# Phosphoglucomutase 5 (PGM5) in Equus caballus

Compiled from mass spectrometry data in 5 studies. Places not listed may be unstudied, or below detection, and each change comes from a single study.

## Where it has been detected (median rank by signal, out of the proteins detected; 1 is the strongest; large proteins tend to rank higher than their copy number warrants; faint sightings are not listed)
* left atrium	no. 320 of 3100 (3 studies, 290 to 560)
* right atrium	no. 470 of 3900 (2 studies, 420 to 520)
* right ventricle	no. 800 of 4600 (1 study)
* deep digital flexor tendon	no. 920 of 3900 (1 study)
* left ventricle	no. 920 of 3600 (2 studies, 650 to 1200)
* common digital extensor tendon	no. 1000 of 3800 (1 study)
* superficial digital flexor tendon	no. 1300 of 4600 (1 study)
* endometrium	no. 1400 of 2000 (1 study)